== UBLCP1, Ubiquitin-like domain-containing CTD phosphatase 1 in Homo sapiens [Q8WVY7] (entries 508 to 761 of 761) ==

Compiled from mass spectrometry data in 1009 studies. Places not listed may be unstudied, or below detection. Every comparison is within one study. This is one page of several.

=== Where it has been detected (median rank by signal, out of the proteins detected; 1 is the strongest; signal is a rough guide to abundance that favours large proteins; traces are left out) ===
SK-N-SH cells (Homo sapiens with West Nile virus) — #2000 of 3200 (1 study)
patient-derived glioblastoma cells — #2300 of 4100 (1 study)
RERF-LC-KJ cells — #2000 of 3300 (1 study)
pancreatic islets — #2500 of 4700 (3 studies, 1900 to 2800)
meibomian gland carcinoma cells — #2200 of 3800 (1 study)
substantia nigra — #2600 of 5000 (2 studies, 2200 to 2900)
H1944 cells — #1900 of 2700 (1 study)
PeTa cells — #2200 of 3700 (1 study)
kidney tubulointerstitium — #3000 of 6800 (1 study)
MOLT-4 cells — #2700 of 5600 (2 studies, 2500 to 2900)
vertebra — #2700 of 5700 (1 study)
pancreatic stroma — #2600 of 5300 (1 study)
Huh7 xenograft tumor (Homo sapiens with Mus musculus) — #2400 of 4400 (1 study)
HMC3 cells — #3300 of 8200 (1 study)
NB1 cells — #3300 of 8300 (2 studies, 2800 to 3900)
Mono-Mac-6 cells — #2800 of 6000 (1 study)
urinary bladder — #2500 of 4600 (1 study)
pleura — #2700 of 5500 (1 study)
stem cell-derived islets — #2500 of 4700 (1 study)
RPTEC/TERT1 cells — #2100 of 3300 (2 studies, 1600 to 2600)
prefrontal cortex — #3400 of 8500 (1 study)
diffuse intrinsic pontine glioma cells — #2400 of 4100 (1 study)
heart left ventricle — #3100 of 6800 (2 studies, 2900 to 3200)
D283 Med cells — #3700 of 9600 (1 study)
LS1034 cells — #3300 of 7900 (1 study)
HUVEC-CS cells — #2900 of 5900 (1 study)
AsPC-1 cells — #2400 of 4000 (1 study)
thoracic aorta — #3100 of 6800 (1 study)
BT-20 cells — #2900 of 6000 (2 studies, 1900 to 4000)
skull bone marrow — #2500 of 4300 (1 study)
white matter — #3200 of 6900 (1 study)
SK-N-SH cells — #2200 of 3300 (1 study)
nasal epithelium ALI culture — #2500 of 4300 (1 study)
CD4+ T cells — #3300 of 7700 (3 studies, 810 to 4300)
hepatocytes — #2600 of 4500 (1 study)
nasal epithelium ALI culture (Homo sapiens with Severe acute respiratory syndrome coronavirus 2) — #2500 of 4300 (1 study)
OE33 cells — #2600 of 4600 (2 studies, 2300 to 2900)
Expi293F cells — #2200 of 3400 (1 study)
valve interstitial cells — #3400 of 7600 (1 study)
trophectoderm-like cells — #3600 of 8600 (1 study)
macrophages — #2400 of 3900 (1 study)
skeletal muscle — #2700 of 4900 (2 studies, 2400 to 3000)
3D bone model — #2300 of 3300 (1 study)
craniopharyngioma — #2800 of 5300 (1 study)
Caco-2 cells (Homo sapiens with Severe acute respiratory syndrome coronavirus 2) — #2800 of 5100 (4 studies, 2100 to 3000)
NALM-6 cells — #3500 of 8100 (1 study)
THP-1 macrophages (Homo sapiens with Vaccinia virus) — #3300 of 7200 (1 study)
OCI-AML2 cells — #3100 of 6100 (1 study)
liver spheroids — #3100 of 5900 (1 study)
colon mucosa — #2600 of 4200 (1 study)
Burkitt lymphoma tumor — #2800 of 4900 (1 study)
A375R cells — #3000 of 5600 (1 study)
skull — #2900 of 5100 (1 study)
honeycomb cyst airway — #2400 of 3500 (1 study)
AC16 cells (Homo sapiens with Severe acute respiratory syndrome coronavirus 2) — #2700 of 4400 (1 study)
CHME3 cells — #2500 of 3800 (1 study)
pheochromocytoma cells — #2400 of 3600 (1 study)
brain — #2900 of 5100 (3 studies, 1500 to 3600)
iPSC-derived cardioids — #2700 of 4600 (1 study)
OCI-AML3 cells — #2900 of 5100 (2 studies, 2700 to 3100)
DKFZ-BT66 cells — #3100 of 5700 (1 study)
monocyte-derived mature dendritic cells (Homo sapiens with Human alphaherpesvirus 2) — #2500 of 3900 (1 study)
Huh7 cells — #3600 of 7600 (7 studies, 1800 to 5300)
HCT-15 cells — #3100 of 5900 (2 studies, 2800 to 3500)
NCI-H929 cells — #3800 of 8500 (1 study)
KM12 cells — #3100 of 5500 (2 studies, 1900 to 4300)
KM12L4a cells — #3100 of 5600 (1 study)
SK-N-BE(2) cells (Homo sapiens with Human alphaherpesvirus 3) — #3100 of 5600 (1 study)
bronchial epithelial cells — #3100 of 5500 (1 study)
Huh7 cells (Homo sapiens with Severe acute respiratory syndrome coronavirus 2) — #3200 of 5900 (2 studies, 2500 to 3900)
JJN-3 cells — #3800 of 8400 (1 study)
cerebellum — #2600 of 3700 (2 studies)
SK-N-SH cells (Homo sapiens with Severe acute respiratory syndrome coronavirus 2) — #2900 of 4600 (1 study)
transplanted colon organoids — #3500 of 6700 (1 study)
lung microvascular endothelial cells — #2900 of 4600 (1 study)
neuroblastoma cells — #2600 of 3800 (1 study)
liver — #3200 of 5800 (6 studies, 2300 to 4900)
HCCLM3 cells — #3300 of 5800 (1 study)
TEX cells — #3500 of 6800 (1 study)
right atrial appendage — #2700 of 3900 (1 study)
HEL92.1.7 cells — #3300 of 5800 (1 study)
colorectal tumor — #3400 of 6100 (3 studies, 2000 to 3800)
MM6 cells — #3300 of 5900 (1 study)
BeWo b30 cells — #2700 of 4000 (1 study)
brainstem — #2700 of 4000 (1 study)
KMS-34 cells — #3000 of 4700 (1 study)
colon organoids — #3200 of 5400 (2 studies, 2300 to 4100)
SK-MEL-239 cells — #3000 of 4700 (1 study)
hippocampal graft (Homo sapiens with Mus musculus) — #3800 of 7600 (1 study)
kidney cortex — #3500 of 6200 (1 study)
KBM-7 cells — #3800 of 7500 (1 study)
foreskin fibroblasts — #3700 of 7200 (1 study)
sperm — #3100 of 5000 (3 studies, 2600 to 4900)
KG-1 cells — #3400 of 6000 (1 study)
HaCaT cells (Homo sapiens with Human alphaherpesvirus 1) — #3400 of 5800 (1 study)
Flp-In T-REx 293 cells — #4000 of 8300 (1 study)
bronchial epithelial cells (Homo sapiens with Severe acute respiratory syndrome coronavirus 2) — #3300 of 5400 (1 study)
Huh7 cells (Homo sapiens with SARS coronavirus) — #3600 of 6500 (1 study)
SW1990 cells — #3800 of 7000 (1 study)
granulosa cells — #3100 of 4600 (1 study)
carotid atherosclerotic plaque — #3000 of 4400 (1 study)
pelvis bone marrow — #3300 of 5500 (1 study)
bronchial epithelial cells (Homo sapiens with Severe acute respiratory syndrome-related coronavirus) — #3300 of 5400 (1 study)
SET-2 cells — #3500 of 5900 (1 study)
pancreatic neuroendocrine neoplasm — #3800 of 7000 (1 study)
high-grade glioma — #3200 of 4600 (1 study)
MD55A3 cells — #4100 of 7700 (1 study)
PEO1 cells — #3700 of 6300 (1 study)
Panc 10.05 cells — #3500 of 5500 (1 study)
jejunal enteroids — #3900 of 6700 (1 study)
left ventricle — #4000 of 6700 (2 studies, 3600 to 4300)
HPAC cells — #3800 of 6100 (1 study)
proximal tubular epithelial cells — #3900 of 6400 (1 study)
right atrium — #3500 of 5200 (1 study)
RS4;11 cells — #3800 of 5800 (1 study)
interventricular septum — #3800 of 5400 (1 study)
jejunal enterocytes — #4100 of 6200 (1 study)
colon goblet cells — #4400 of 6800 (1 study)
embryoid bodies — #4600 of 7200 (1 study)
jejunal mucosa — #4300 of 6400 (1 study)
Huh7 cells (Homo sapiens with MERS coronavirus) — #4600 of 6900 (1 study)
OV231 cells — #4800 of 7200 (1 study)

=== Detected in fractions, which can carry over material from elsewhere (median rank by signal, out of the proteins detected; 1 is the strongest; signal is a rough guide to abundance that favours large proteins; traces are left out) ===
SW480 cells, culture medium — #660 of 5100 (1 study)
AMO-1 cells, cell surface — #800 of 3400 (1 study)
HBEC34-KT cells, culture medium — #990 of 5000 (1 study)
fibroblasts, cytosol (Homo sapiens with Murine respirovirus) — #1100 of 5900 (1 study)
fibroblasts, cytosol — #1100 of 6100 (1 study)
HCT116 cells, culture medium — #700 of 2400 (1 study)
engineered vascular tissue, ECM-enriched extract (guanidine) — #1400 of 7800 (1 study)
foreskin fibroblasts, cytoplasm — #1300 of 5900 (1 study)
K562 cells, NP-40-soluble fraction — #1300 of 5400 (1 study)
LS1034 cells, culture medium — #1500 of 5700 (1 study)
engineered vascular tissue, soluble extract — #1900 of 8100 (1 study)
HEK293F cells, cytoplasm — #1700 of 5700 (1 study)
IMR-90 cells, soluble fraction — #2000 of 7100 (1 study)

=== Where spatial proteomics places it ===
cytosol (UniProt gives nucleus) — SGBS adipocytes, SGBS preadipocytes, iNeurons, A549 cells
proteasome (UniProt gives nucleus) — U2OS cells, HEK293 cells

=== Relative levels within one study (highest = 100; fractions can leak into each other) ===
MDA-MB-157 cells 100, SUM149PT cells 82, T47D cells 79, HCC1143 cells 78, down to HCC1419 cells 43
hepatic stellate cells 100, liver sinusoidal endothelial cells 58, Kupffer cells 35
RKO cells 100, induced pluripotent stem cells 76, HT-29 cells 23
Caki-2 cells 100, Caki-1 cells 44, A-498 cells 40, ACHN cells 40, down to ECRF24 cells 19
BV-173 cells cell surface 100, KOPN-8 cells cell surface 44, EBV B lymphoblastoid cells cell surface 12, BEL-1 cells cell surface 12
SD-1 cells 100, SKM-1 cells 97, OCI-AML5 cells 80, UT-7 cells 76, down to ME-1 cells 16
SK-MEL-3 cells 100, SH-4 cells 93, A375 cells 89, G-361 cells 89, down to SK-MEL-1 cells 48
TALL-104 cells 100, COG-LL-402h cells 75, HPB-ALL cells 64, MOLT-14 cells 62, down to 697 cells 13
2102Ep cells 100, embryonic stem cells 74, foreskin fibroblasts 35
SK-N-AS cells 100, Jurkat cells 64, HEK293T cells 63, CAL-33 cells 47
stromal vascular fraction 100, white adipose tissue 53, adipocytes 39
SNU-182 cells 100, SNU-387 cells 67, HLE cells 62, HLF cells 48, down to Huh7 cells 18
SK-MEL-2 cells 100, NCI-H2030 cells 76, LPS141 cells 69, SK-MEL-147 cells 62, down to MCF7 cells 19
PANC-1 cells 100, MIA PaCa-2 cells 55, SW1990 cells 51, Panc 10.05 cells 50, down to AsPC-1 cells 20
SNU-182 cells 100, SNU-387 cells 66, HLE cells 63, HLF cells 48, down to Huh7 cells 18
NCI-H23 cells culture medium 100, NCI-H1975 cells culture medium 52, NCI-H1437 cells culture medium 23
fractions of neural stem cells: cytosol 100, whole 80, nucleus 41
K562 cells 100, NOMO-1 cells 82, MOLM-16 cells 42
fractions of HEK293T cells: whole 100, microsomes 91, REEP5-positive ER membrane vesicles 52

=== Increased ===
CR-1-31-B (10 nM, 36 h) vs DMSO, in human A375 melanoma cells: 1.6× (n=4)
CR-1-31-B (10 nM, 36 h) vs DMSO, in BRAF-inhibitor-resistant human A375R melanoma cells selected with PLX4032: 1.8× (n=4)
osteogenic induction for 14 days vs growth medium (day 0), mock control cells, in human ASC/TERT1 adipose-derived mesenchymal stem cells carrying an empty vector: 1.7× (n=3)
osteogenic induction for 14 days vs growth medium (day 0), control shRNA cells, in human ASC/TERT1 adipose-derived mesenchymal stem cells carrying a control shRNA vector: 2.1× (n=3)
SARS-CoV-2 infection (24 h) vs mock, in human Calu-3 cells: 2.5× (n=3)
hESC-macrophage engraftment vs no macrophages, day 3, in engineered cardiac microtissues from human embryonic stem cell-derived cardiomyocytes and fibroblasts: 1.7× (n=7)
day 43 vs day 0 of differentiation, in human cerebral organoids derived from stem cells: 1.4× (n=4)
day 70 vs day 0 of differentiation, in human cerebral organoids derived from stem cells: 1.5× (n=4)
primary colorectal cancer tumour vs normal colon tissue, in formalin-fixed paraffin-embedded tissue from colorectal cancer patients: 2.1× (n=16)
colorectal adenocarcinoma vs matched benign colonic mucosa, in colorectal adenocarcinoma tissue of colorectal cancer patients vs colonic mucosa of colorectal cancer patients: 1.9× (n=15)
5 µM DDI199 (48 h) vs untreated, in patient-derived GNS166 glioma stem cells: 2.5× (n=3)
5 µM FRB44 vs untreated, in patient-derived GNS166 glioma stem cells cultured as adherent neural stem cell cultures: 2× (n=4)
5 µM FRB56 vs untreated, in patient-derived GNS166 glioma stem cells cultured as adherent neural stem cell cultures: 2× (n=4)
heat shock vs control, in crude chromatin fraction of human HEK293 cells: 8.1× (n=3)
heat shock followed by recovery vs control, in crude chromatin fraction of human HEK293 cells: 5.9× (n=3)
HNF4A DNA-binding domain deletion vs wild type, at day 9, in hepatic progenitor cells (day 9 of differentiation) derived from human embryonic stem cells: 1.7× (n=4)
HNF4A DNA-binding domain deletion vs wild type, at day 16, in immature hepatocytes (day 16 of differentiation) derived from human embryonic stem cells: 1.7× (n=4)
miR-940 overexpression vs control pre-miR transfection, in human HT-1080 fibrosarcoma cells: 1.7× (n=4)
5 uM alpha-amanitin (24 h) vs DMSO control, in secretome (conditioned medium) of human Huh-7 cells: 1.3× (n=2)
day 10 vs day 0 of neuronal differentiation, in H9 human embryonic stem cells differentiating into induced neurons by NGN2 induction: 1.4× (n=2)
iPSC 201B7 vs parental dermal fibroblasts, in human induced pluripotent stem cells 201B7 vs human dermal fibroblasts HDF1388 in culture: 1.6× (n=3)
day 1 vs day 0 of doxycycline-induced NGN3 differentiation, in human NGN3-inducible iPSC-derived neurons (NGN3m line) differentiated in culture: 1.7× (n=3)
day 3 vs day 0 of doxycycline-induced NGN3 differentiation, in human NGN3-inducible iPSC-derived neurons (NGN3m line) differentiated in culture: 1.5× (n=3)
day 34 vs day 22 of differentiation, in kidney organoids differentiated from human induced pluripotent stem cells: 1.6× (n=3)
hepatocellular carcinoma tumor vs adjacent non-tumor tissue, in liver tissue from patients with hepatocellular carcinoma: 2.5× (n=124)
lymphocyte-rich hepatocellular carcinoma vs adjacent normal tissue, in formalin-fixed paraffin-embedded liver tissue from patients with hepatocellular carcinoma: 3× (n=13)
MALAT1 knockdown vs negative control, in human LM3 hepatocellular carcinoma cells: 1.8× (n=3)
100 nM crenolanib vs DMSO control, in extracellular vesicles secreted by human MOLM-14 acute myeloid leukemia cells: 1.6× (n=3)
10 nM crenolanib plus 50 nM HPI-1 vs DMSO control, in extracellular vesicles secreted by human MOLM-14 acute myeloid leukemia cells: 1.6× (n=3)
5 uM brequinar (7 days) vs DMSO, in human PaTu-8902 pancreatic cancer cells: 2.1× (n=3)
retinoic acid (7 days) vs vehicle, in human SH-SY5Y neuroblastoma cells: 1.6× (n=3)
differentiated vs undifferentiated, wild type, in human SH-SY5Y neuroblastoma cells: 1.5× (n=3)
differentiation for 10 days vs undifferentiated, wild type, in human SH-SY5Y neuroblastoma cells: 1.6× (n=3)
periprosthetic joint infection vs non-infectious arthroplasty failure, in sonicate fluid from arthroplasty components removed at revision surgery from people: 2× (n=24)
4 days vs 0 min of differentiation, in human pluripotent stem cells differentiating into cerebral organoids: 1.3× (n=4)
2% DMSO vs N2B27 medium without DMSO, in human naive pluripotent stem cells differentiated in 2D culture toward trophectoderm: 1.7×
32 °C vs 37 °C in CPSF6 knockdown cells, in human U-2 OS osteosarcoma cells: 1.6× (n=4)
H2O2 (20 min) vs untreated, in chromatin fraction of human U2OS cells: 1.5× (n=4)

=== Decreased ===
EBV infection (2 days) vs uninfected, in primary B cells isolated from human peripheral blood and cultured: 1.5× (n=3)
EBV infection (4 days) vs uninfected, in primary B cells isolated from human peripheral blood and cultured: 2.6× (n=3)
EBV infection (7 days) vs uninfected, in primary B cells isolated from human peripheral blood and cultured: 3× (n=3)
EBV infection (14 days) vs uninfected, in primary B cells isolated from human peripheral blood and cultured: 2.7× (n=3)
EBV infection (28 days) vs uninfected, in primary B cells isolated from human peripheral blood and cultured: 2.6× (n=3)
c9+FTLD-TDP vs healthy control, in brain tissue from human donors: 3× (n=10)
96 h after BCR stimulation vs before stimulation, in primary chronic lymphocytic leukemia B cells from peripheral blood of patients, cultured ex vivo: 1.9× (n=6)
differentiated cells vs stem cells, in differentiated epithelial cells of human colon organoids grown in vitro vs stem cells of human colon organoids grown in vitro: 1.6× (n=3)
toxic epidermal necrolysis vs healthy skin, in pan-cytokeratin-positive keratinocytes laser-microdissected from FFPE skin biopsies of people: 1.6× (n=5)
gefitinib-resistant HCC827/GR vs parental HCC827, in human HCC827 lung adenocarcinoma cells: 1.7× (n=3)
chronic heat stress 39 °C for 4 days vs 37 °C, wild type, in human HEK293T cells: 2.5× (n=3)
chronic heat stress 39 °C for 4 days vs 37 °C, Hsp90α knockout, in human HEK293T cells: 1.8× (n=3)
chronic heat stress 39 °C for 4 days vs 37 °C, Hsp90β knockout, in human HEK293T cells: 1.9× (n=3)
cPDS vs untreated, in human HEK293T cells: 1.6× (n=5)
follistatin vs untreated, in human embryonic stem cell-derived skeletal muscle myotubes (GENEA016 line) differentiated in culture: 1.7× (n=3)
CD44 siRNA knockdown vs control, in human Hs578T breast cancer cells: 1.7× (n=3)
MERS-CoV infection (24 h) vs mock, in human Huh7 hepatoma cells: 1.4× (n=3)
Ngn2-induced neurons (18 days) vs hiPSCs, in human hiPSC-derived Ngn2-induced neurons vs human hiPSCs: 1.5× (n=2)
day 14 of neuronal induction vs undifferentiated iPSCs, in human iPSC-derived cells carrying doxycycline-inducible NGN2, cultured feeder-free: 1.9× (n=3)
day 5 vs day 0 of doxycycline-induced NGN3 differentiation, in human NGN3-inducible iPSC-derived neurons (NGN3m line) differentiated in culture: 2× (n=3)
day 5 vs day 3 of doxycycline-induced NGN3 differentiation, in human NGN3-inducible iPSC-derived neurons (NGN3m line) differentiated in culture: 3.3× (n=3)
day 7 of differentiation vs day 0 iPSCs, in human Ff-I01 iPSCs differentiated into hepatocyte-like cells in 2D culture: 1.9× (n=3)
day 9 of differentiation vs day 0 iPSCs, in human Ff-I01 iPSCs differentiated into hepatocyte-like cells in 2D culture: 2× (n=3)
day 11 of differentiation vs day 0 iPSCs, in human Ff-I01 iPSCs differentiated into hepatocyte-like cells in 2D culture: 2.5× (n=3)
day 13 of differentiation vs day 0 iPSCs, in human Ff-I01 iPSCs differentiated into hepatocyte-like cells in 2D culture: 3.8× (n=3); this study has 2 more such comparisons
hepatocellular carcinoma vs intrahepatic cholangiocarcinoma on normal liver, in fresh-frozen tumour tissue from patients with liver or bile duct cancers: 6.2× (n=6)
palbociclib (7 days) vs DMSO, in serum-containing medium, in human MDA-MB-231 breast cancer cells: 1.4× (n=2)
palbociclib (7 days) vs DMSO, serum-free medium for the last 24 h, in human MDA-MB-231 breast cancer cells: 1.3× (n=3)
PMA vs untreated, in human MO3.13 oligodendroglial cell line: 1.5× (n=3)
day 59 duct-like organoids vs day 13 pancreatic progenitors, in pancreatic cells differentiated in vitro from human embryonic stem cell line HUES8: 1.6× (n=3)
PC3 prostate cancer cells vs benign RWPE-1 cells, both in MEM, in human PC3 prostate cancer cells vs human RWPE-1 benign prostate epithelial cells: 1.7× (n=3)
day 18 vs day 0 of neuronal induction, 3D culture, in human ReNcell neural stem cells differentiated into neurons: 1.5× (n=2)
retinoic acid in 10% FBS for 6 days vs undifferentiated, in human SH-SY5Y neuroblastoma cells: 1.5× (n=3)
CPSF6 knockdown vs non-silencing control, both at 39 °C, in human U-2 OS osteosarcoma cells: 1.8× (n=4)

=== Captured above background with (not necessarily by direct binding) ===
RPN11-tag pull-down vs untagged wild-type control, both crosslinked, in streptavidin pull-downs from human HCT116 cells: quantified only in RPN11 bait (n=2)
biotin-tagged PSMB4 pull-down vs untagged wild-type control, both crosslinked, in streptavidin pull-downs from in situ SDA-photo-crosslinked human HCT116 cells: 2.9× (n=3)
PSMA4-miniTurbo pull-down vs miniTurbo-only control pull-down, both untreated, in streptavidin pull-downs of biotinylated proteins from human HEK293 (Flp-In T-REx) cells expressing PSMA4-miniTurbo vs streptavidin pull-downs of biotinylated proteins from human HEK293 (Flp-In T-REx) cells expressing miniTurbo alone: 4.4× (n=4)
PSMC2-BirA* pull-down vs BirA* alone, in streptavidin pull-downs from human HEK293T (Flp-In T-REx 293) cells with tetracycline-induced expression of the biotin ligase BirA*, grown with biotin: 29× (n=4)
STAT1-TurboID vs TurboID-GFP, no IFN-α2, in streptavidin pull-downs of biotinylated proteins from human MRC-5/hTERT lung fibroblasts expressing TurboID fusions: quantified only in STAT1 0 min (n=3)

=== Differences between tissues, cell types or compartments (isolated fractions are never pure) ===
embryonal carcinoma cells vs foreskin fibroblasts, in Homo sapiens: 2.9× higher (n=3)
primary adipocytes vs stromal vascular fraction, in Homo sapiens: 2.6× lower (n=7)
nucleus vs cytosol, resting cells, in Homo sapiens CD4+ T cells: 4.8× lower (n=3)
membrane/organelle fraction vs cytosol, resting cells, in Homo sapiens CD4+ T cells: 2.9× lower (n=3)
isolated cerebral vessels vs bulk cortical tissue, in cortical brain tissue of healthy adult humans: 2.6× lower (n=4)
nucleus vs cytoplasm in mock-infected cells, in Homo sapiens cultured cells: 9.9× lower (n=4)
embryonic stem cells vs foreskin fibroblasts, in Homo sapiens: 2.1× higher (n=3)
HCT116 vs HCT15 cells, both with BSA vehicle, in Homo sapiens: 2× higher (n=6)
nuclear fraction vs cytoplasmic fraction, in Homo sapiens HEK293F cells: 1.6× lower (n=4)
hepatic stellate cells vs hepatocytes, in Homo sapiens: quantified only in Stellate cells (n=3)
HLE cells vs PH5CH hepatocytes, in Homo sapiens: 2.1× higher (n=3)
HT-29 cells vs iPSCs, in Homo sapiens: 3× lower (n=3)
Huh-7 Lunet hepatoma cells vs HEK293 cells, in Homo sapiens: 3.3× lower (n=4)
MCF-7 vs HEK293 cells, in Homo sapiens: 1.9× lower (n=3)
monocytes vs CD8+ T cells, in Homo sapiens: 3× lower (n=4)
nucleus vs whole cell input, in human neural stem cells: 2× lower (n=4)
nucleus vs cytosol, in human neural stem cells: 2.4× lower (n=4)
islets vs exocrine tissue, non-pregnant, in Homo sapiens: 1.7× lower (n=6)
stroma vs tumor epithelium, in Homo sapiens: 1.7× higher (n=15)
RKO cells vs iPSCs, in Homo sapiens: 1.3× higher (n=3)
whole adipose tissue vs stromal vascular fraction, in Homo sapiens: 1.8× lower (n=7)